## WD repeat domain phosphoinositide-interacting protein 2 (WIPI2), Homo sapiens [Q9Y4P8] (entries 1 to 246 of 493)

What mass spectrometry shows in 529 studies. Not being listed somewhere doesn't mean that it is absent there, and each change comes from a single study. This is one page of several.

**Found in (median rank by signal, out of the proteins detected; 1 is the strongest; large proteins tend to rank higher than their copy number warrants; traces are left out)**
  blood; #290 of 3400 (1 study)
  olfactory bulb; #890 of 3300 (1 study)
  red blood cells; #470 of 840 (3 studies, 410 to 550)
  prostate cancer organoids; #1500 of 7100 (1 study)
  reticulocytes; #650 of 1200 (1 study)
  COR-L24 cells; #2000 of 8500 (1 study)
  temporal cortex; #1600 of 4800 (2 studies, 1300 to 1800)
  brainstem; #1400 of 4000 (1 study)
  cerebellum; #1400 of 3500 (4 studies, 850 to 2300)
  motor cortex; #1300 of 3000 (1 study)
  skin organoid epidermis; #2000 of 7100 (1 study)
  prefrontal cortex; #2200 of 8500 (1 study)
  NCI-H660 cells; #2300 of 9500 (1 study)
  sperm; #1700 of 5000 (5 studies, 1300 to 2100)
  2-cell embryo; #1900 of 6100 (1 study)
  middle temporal gyrus; #1400 of 3200 (1 study)
  iPSC-derived dopaminergic neurons; #2400 of 8800 (1 study)
  entorhinal cortex; #1800 of 4800 (1 study)
  dentate gyrus; #1800 of 4900 (1 study)
  CA1 region of hippocampus; #1900 of 5300 (1 study)
  frontal cortex; #1600 of 3700 (3 studies, 1400 to 3300)
  sensorimotor cortex; #1500 of 3200 (1 study)
  iPSC-derived retinal pigment epithelium; #2300 of 7600 (1 study)
  monocyte-derived mature dendritic cells (Homo sapiens with Human alphaherpesvirus 2); #1600 of 3900 (1 study)
  infected red blood cells (Plasmodium falciparum with Homo sapiens); #1200 of 1900 (1 study)
  parietal cortex; #1600 of 3700 (1 study)
  low-grade serous ovarian cancer cells; #1600 of 3400 (1 study)
  cerebral cortex; #2000 of 5500 (4 studies, 1900 to 3000)
  monocyte-derived mature dendritic cells; #1700 of 3900 (1 study)
  T-ALL cells; #2400 of 7500 (1 study)
  amygdala; #1100 of 1700 (1 study)
  germinal vesicle oocytes; #2200 of 6000 (1 study)
  organotypic epidermis; #2300 of 6700 (1 study)
  monocyte-derived mature dendritic cells (Homo sapiens with Human alphaherpesvirus 1); #1800 of 3900 (1 study)
  GSC456 glioblastoma stem cells; #2400 of 7000 (1 study)
  SK-BR-3 cells; #2100 of 5700 (2 studies, 2000 to 2300)
  B-ALL cells; #1200 of 1800 (1 study)
  oocytes; #1300 of 1900 (1 study)
  iPSC-derived neurons; #2400 of 6800 (4 studies, 1900 to 2600)
  mature monocyte-derived dendritic cells; #1800 of 3800 (1 study)
  LGG275 astrocytoma cells; #2100 of 5300 (1 study)
  mesangial cells; #2400 of 6800 (1 study)
  induced neurons; #2500 of 7600 (3 studies, 1400 to 3300)
  mature monocyte-derived dendritic cells (Homo sapiens with human herpesvirus 2); #1800 of 3800 (1 study)
  diffuse intrinsic pontine glioma cells; #1900 of 4100 (1 study)
  tumor; #2300 of 6200 (1 study)
  premotor cortex; #1800 of 3700 (1 study)
  soleus muscle; #2300 of 5800 (1 study)
  mature monocyte-derived dendritic cells (Homo sapiens with human herpesvirus 1); #1800 of 3800 (1 study)
  brain; #1900 of 3800 (3 studies, 1800 to 2600)
  SH-SY5Y cells; #2600 of 7500 (11 studies, middle half 2600 to 3000)
  RPE1 cells; #2200 of 5100 (2 studies, 2100 to 2300)
  white matter; #2200 of 5200 (2 studies, 1700 to 2700)
  occipital cortex; #1900 of 3800 (1 study)
  MDA-MB-468 cells; #2400 of 6200 (4 studies, 2000 to 5500)
  KCNR cells; #2900 of 8700 (1 study)
  BT-474 cells; #2500 of 6100 (3 studies, 2300 to 5000)
  temporal lobe; #2000 of 3800 (1 study)
  foreskin fibroblasts; #2700 of 7200 (1 study)
  high-grade glioma; #2200 of 4600 (1 study)
  cardiac fibroblasts; #2000 of 3900 (1 study)
  skeletal muscle fibers; #1800 of 3200 (1 study)
  SK-MEL-239 cells; #2200 of 4700 (1 study)
  MCF7 and T47D cells; #2800 of 7400 (1 study)
  medulloblastoma tumor; #2900 of 8300 (1 study)
  MFM223 and MDA-MB-231 cells; #2700 of 6900 (1 study)
  HPAC cells; #2600 of 6100 (1 study)
  hippocampus; #2100 of 4200 (3 studies, 1000 to 2200)
  renal proximal tubular epithelial cells (Homo sapiens with BK polyomavirus); #2900 of 7500 (1 study)
  Ishikawa cells; #2800 of 6800 (1 study)
  Merkel cell carcinoma xenograft tumor (Homo sapiens with Mus musculus); #3500 of 11000 (1 study)
  heart left ventricle; #2500 of 5600 (2 studies, 980 to 4000)
  Hep3B2.1-7 cells; #2700 of 6600 (1 study)
  renal proximal tubular epithelial cells; #2900 of 7500 (1 study)
  U2OS cells; #2800 of 7000 (10 studies, middle half 2600 to 3700)
  chronic lymphocytic leukemia cells; #2200 of 4000 (2 studies, 1600 to 2700)
  placenta barrier model; #2900 of 7000 (1 study)
  olfactory mucosa; #2000 of 3300 (1 study)
  skin fibroblasts; #2800 of 6700 (2 studies, 2200 to 3400)
  DAOY cells; #2900 of 7000 (1 study)
  DU145 cells; #2700 of 6000 (1 study)
  substantia nigra; #2400 of 5000 (2 studies, 2200 to 2700)
  microglia; #2900 of 7200 (1 study)
  synovial membrane; #2900 of 7000 (1 study)
  articular chondrocytes; #2900 of 7200 (1 study)
  PC-3 cells; #2900 of 7200 (6 studies, 2100 to 5200)
  perirhinal cortex; #2400 of 4900 (1 study)
  KM12SM cells; #2900 of 6700 (1 study)
  H1792 cells; #1900 of 2900 (1 study)
  brain organoids (Homo sapiens with Oropouche virus); #2600 of 5200 (1 study)
  SNU-C5 cells (Homo sapiens with Escherichia coli); #3400 of 9100 (1 study)
  thoracic aorta; #2900 of 6800 (1 study)
  cortical organoids; #2500 of 4900 (3 studies, 2400 to 2800)
  vertebra bone marrow; #2600 of 5400 (1 study)
  MRC-5 cells; #2800 of 5900 (1 study)
  anterior lens capsule; #2700 of 5500 (1 study)
  skin; #2500 of 5000 (2 studies, 1900 to 3200)
  cerebral organoids; #3000 of 6800 (5 studies, 1800 to 4500)
  MAST109 cells; #3400 of 8700 (1 study)
  left ventricle; #2800 of 6100 (2 studies, 2400 to 3200)
  choroid plexus organoids; #2900 of 6300 (1 study)
  MRC-5 cells (Homo sapiens with Simian adenovirus Y25 with Severe acute respiratory syndrome coronavirus 2); #2800 of 5900 (1 study)
  SNU-C5 cells; #3200 of 8000 (1 study)
  conventional CD4+ T cells; #2000 of 3000 (1 study)
  Mast97 cells; #3400 of 8700 (1 study)
  glioblastoma; #3300 of 8300 (2 studies, 2500 to 4200)
  T47D cells; #2700 of 5600 (3 studies, 2400 to 3200)
  endothelial colony forming cells; #3400 of 8300 (1 study)
  hippocampal graft (Homo sapiens with Mus musculus); #3200 of 7600 (1 study)
  NCI-H1650 cells; #2100 of 3300 (1 study)
  regulatory T cells; #2100 of 3100 (1 study)
  iPSC-derived astrocytes (Homo sapiens with JC polyomavirus); #3200 of 7600 (1 study)
  NALM-6 cells; #3400 of 8100 (1 study)
  cultured adipocytes; #2900 of 6000 (1 study)
  fibroblasts (Homo sapiens with Murine respirovirus); #3200 of 7300 (1 study)
  RPMI-8226 cells; #3000 of 6200 (2 studies, 2500 to 3400)
  U1 cells (Homo sapiens with Human immunodeficiency virus 1); #3000 of 6400 (1 study)
  SUM159PT cells; #3000 of 6400 (3 studies, 3000 to 4500)
  QBI-293 cells; #3100 of 7000 (1 study)
  D283 Med cells; #3700 of 9600 (1 study)
  T24 cells; #3300 of 7700 (2 studies, 1700 to 4900)
  embryoid bodies; #3200 of 7200 (1 study)
  memory T cells; #2800 of 5500 (1 study)
  naive T cells; #2800 of 5400 (1 study)
  fibroblasts; #3100 of 6800 (5 studies, 2200 to 5000)
  blood neutrophils; #2400 of 3900 (2 studies, 1700 to 3000)
  medulloblastoma; #3400 of 7700 (2 studies, 2900 to 3800)
  Panc 10.05 cells; #2900 of 5500 (1 study)
  LOUCY cells; #2300 of 3600 (1 study)
  LS180 cells; #4000 of 11000 (1 study)
  colorectal tumor; #3900 of 10000 (1 study)
  coronary artery endothelial cells; #2700 of 4800 (2 studies, 2400 to 2900)
  Calu-3 cells (Homo sapiens with Severe acute respiratory syndrome coronavirus 2); #3400 of 7500 (2 studies, 3300 to 3500)
  testis; #2900 of 5700 (1 study)
  JeKo-1 cells; #2900 of 5500 (1 study)
  skull bone marrow; #2600 of 4300 (1 study)
  H4 cells; #2800 of 5100 (1 study)
  MM.1S cells; #3000 of 6100 (6 studies, 2400 to 4100)
  Flp-In 293 cells; #3400 of 7700 (1 study)
  ARPE-19 cells; #3200 of 6600 (2 studies, 2400 to 3900)
  intestinal organoid monolayers (Homo sapiens with microbial community); #3100 of 6300 (1 study)
  umbilical vein endothelial cells; #3100 of 6200 (2 studies, 2900 to 3300)
  dental pulp stem cells; #2600 of 4400 (1 study)
  mesenchymal stem cells; #3400 of 7500 (1 study)
  HFFF-TERT fibroblasts (Homo sapiens with Human betaherpesvirus 5); #3300 of 7000 (2 studies, 2800 to 3800)
  MCF-7 cells; #3400 of 7200 (15 studies, middle half 2700 to 4000)
  lentoid bodies; #3700 of 8700 (1 study)
  iPSC-derived neuronal cells; #3500 of 7600 (1 study)
  limbal epithelial stem cells; #2500 of 4100 (1 study)
  SW1990 cells; #3300 of 7000 (1 study)
  SK-MEL-28 cells; #4200 of 11000 (1 study)
  endothelial cells; #2600 of 4300 (1 study)
  low-grade serous ovarian carcinoma cell lines; #3000 of 5500 (1 study)
  TEX cells; #3300 of 6800 (1 study)
  iPSC-derived astrocytes; #3300 of 6900 (3 studies, 2700 to 3600)
  osteoblasts; #3400 of 7100 (1 study)
  SK-N-BE(2) cells; #3500 of 7600 (1 study)
  monocytes; #2500 of 3900 (1 study)
  TT cells; #3600 of 8100 (1 study)
  AsPC-1 cells; #3000 of 5300 (2 studies, 2400 to 3500)
  BT-20 cells; #3600 of 8100 (1 study)
  embryonic stem cells; #3900 of 9000 (3 studies, 3600 to 4400)
  HEK293 Flp-In cells; #3700 of 8400 (1 study)
  SNU-423 cells; #3300 of 6600 (1 study)
  EBC-1 cells; #3400 of 7100 (1 study)
  urothelial cells; #3500 of 7500 (1 study)
  LP-1 cells; #3700 of 8100 (1 study)
  urothelial cells (Homo sapiens with BK polyomavirus); #3600 of 7500 (1 study)
  iPSC-derived neural cells; #3700 of 8300 (1 study)
  iPSC-derived cortical neurons; #3000 of 5500 (2 studies, 2300 to 3800)
  HEK293 cells; #3500 of 7100 (27 studies, middle half 3000 to 4100)
  colon; #3100 of 5600 (2 studies, 2000 to 4200)
  T cells; #3000 of 5300 (2 studies, 2700 to 3300)
  IMR-90 cells; #3600 of 7500 (1 study)
  blood outgrowth endothelial cells; #3800 of 8300 (1 study)
  NT2-D1 cells; #2900 of 4800 (1 study)
  LX-2 cells; #3500 of 7300 (2 studies, 3300 to 3800)
  CD34+ hematopoietic stem/progenitor cells; #3500 of 7000 (1 study)
  KM12C cells; #3400 of 6800 (1 study)
  SW480 cells; #3600 of 7400 (6 studies, 2300 to 4800)
  HT-29 cells; #4000 of 9100 (3 studies, 3800 to 4500)
  NCI-H1568 cells; #3500 of 7200 (1 study)
  stem cell-derived cardiomyocyte aggregates; #2600 of 4000 (1 study)
  melanoma; #3600 of 7400 (2 studies, 3200 to 4000)
  neural progenitor cells; #3400 of 6500 (2 studies, 3100 to 3700)
  NB1 cells; #3800 of 8300 (2 studies, 3700 to 4000)
  NCI-H292 cells; #3300 of 6000 (1 study)
  Jurkat cells; #3600 of 7500 (9 studies, middle half 2500 to 3800)
  meibomian gland carcinoma cells; #2600 of 3800 (1 study)
  ovarian tumor; #3600 of 7300 (3 studies, 3500 to 3600)
  double-positive cells; #3200 of 5800 (1 study)
  MDA-MB-231-LM2 cells; #3200 of 5600 (1 study)
  peripheral blood mononuclear cells; #3300 of 6100 (4 studies, 2100 to 4400)
  aortic valve; #2600 of 3800 (1 study)
  CD4+CCR6+ T cells; #3000 of 5000 (1 study)
  HL-60 cells; #3200 of 5600 (2 studies, 3000 to 3300)
  HEK293T cells; #3600 of 7000 (13 studies, middle half 3000 to 3800)
  HFFF2 cells; #3500 of 6700 (1 study)
  A673 cells; #3400 of 6300 (1 study)
  prostate cancer cells; #4200 of 9600 (1 study)
  1321N1 cells; #4500 of 11000 (1 study)
  AGS cells; #3100 of 5300 (3 studies, 2700 to 3800)
  HFF-1 cells; #3700 of 7200 (2 studies, 3400 to 3900)
  trophectoderm-like cells; #4000 of 8600 (1 study)
  Flp-In T-REx 293 cells; #3900 of 8300 (1 study)
  A375 cells; #3700 of 7400 (6 studies, 3000 to 4600)
  KYSE-270 cells; #3900 of 8300 (1 study)
  heart; #2800 of 4200 (1 study)
  OCI-AML3 cells; #2800 of 4100 (1 study)
  valve interstitial cells; #3800 of 7600 (1 study)
  MIA PaCa-2 cells; #3400 of 6100 (5 studies, 2500 to 3500)
  neurons; #3300 of 5800 (1 study)
  LNCaP cells; #3600 of 6600 (3 studies, 2300 to 3800)
  Hs 578T cells; #3300 of 5600 (2 studies, 2900 to 3700)
  A-498 cells; #3800 of 7400 (1 study)
  breast tumor; #3600 of 6700 (1 study)
  peripheral blood leukemia cells; #3300 of 5800 (1 study)
  K562 cells; #3700 of 7100 (15 studies, middle half 3400 to 4000)
  Caco-2 cells; #3300 of 5500 (2 studies, 2800 to 3700)
  dermal fibroblasts; #3400 of 6100 (4 studies, 2800 to 4000)
  OCI-Ly1 cells; #3900 of 7900 (1 study)
  patient-derived glioblastoma cells; #2800 of 4100 (1 study)
  pancreatic islets; #3400 of 5800 (2 studies, 3100 to 3700)
  A2780 cells; #3800 of 7300 (1 study)
  MV4-11 cells; #4100 of 8400 (2 studies, 3300 to 4900)
  NCI-H1975 cells; #4000 of 7900 (1 study)
  SW620 cells; #3800 of 7300 (2 studies, 2800 to 4900)
  HT-1080 cells; #3500 of 6200 (2 studies, 2800 to 4300)
  lung microvascular endothelial cells; #3000 of 4600 (1 study)
  HMy2.C1R cells; #3900 of 7700 (1 study)
  right atrium; #3300 of 5300 (1 study)
  cultured breast cell line; #3700 of 6900 (1 study)
  HUVEC; #4100 of 8500 (3 studies, 3100 to 4500)
  kidney tubulointerstitium; #3700 of 6800 (1 study)
  MEG-01 cells; #3900 of 7300 (2 studies, 3200 to 4500)
  HCCLM3 cells; #3500 of 5800 (1 study)
  lung adenocarcinoma cells; #3800 of 7100 (2 studies, 3800 to 3900)
  osteosarcoma cells; #3800 of 7100 (1 study)
  skull; #3300 of 5100 (1 study)
  left atrium; #3300 of 5300 (1 study)
  monocyte-derived macrophages; #3500 of 5700 (4 studies, 2600 to 3700)
  THP-1 macrophages; #3400 of 5600 (4 studies, 2300 to 4800)
  colorectal cancer organoids; #3700 of 6300 (2 studies, 3200 to 4200)
  THP-1 cells (Homo sapiens with Semliki Forest virus); #3200 of 4900 (1 study)
  cervical squamous cell carcinoma cells; #3700 of 6300 (1 study)
  THP-1 cells; #3600 of 6000 (7 studies, 2200 to 4700)